## aldh16a1 Aldehyde dehydrogenase family 16 member A1 in Salmo salar

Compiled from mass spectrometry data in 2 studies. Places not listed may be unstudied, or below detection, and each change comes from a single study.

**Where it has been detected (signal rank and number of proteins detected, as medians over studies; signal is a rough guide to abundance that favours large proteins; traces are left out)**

* skin mucus [#430 of 860 (1 study)]
* pituitary gland [#1900 of 9400 (1 study)]
* telencephalon [#2300 of 9700 (1 study)]
* medulla oblongata [#2600 of 9100 (1 study)]
* optic tectum [#2900 of 9400 (1 study)]
* cerebellum [#3300 of 9300 (1 study)]